== I79_024805 Reticulocalbin-3 in Cricetulus griseus ==

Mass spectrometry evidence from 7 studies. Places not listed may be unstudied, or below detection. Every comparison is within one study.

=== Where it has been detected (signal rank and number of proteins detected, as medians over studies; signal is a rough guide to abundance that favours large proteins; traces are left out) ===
- CHO-K1GS cells	no. 130 of 4700 (1 study)
- CHO-K1 cells	no. 100 of 3000 (5 studies, 29 to 220)
- CHO cells	no. 130 of 1100 (1 study)

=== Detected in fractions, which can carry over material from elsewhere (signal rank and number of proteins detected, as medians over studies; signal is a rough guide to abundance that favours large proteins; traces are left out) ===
- CHO cells, subcellular fractions pooled	no. 160 of 4600 (1 study)

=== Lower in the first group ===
- stationary phase (168 h) vs exponential growth phase (96 h) [non-antibody-producing CHO-K1GS cells grown in shake-flask culture]: 1.5× (n=4)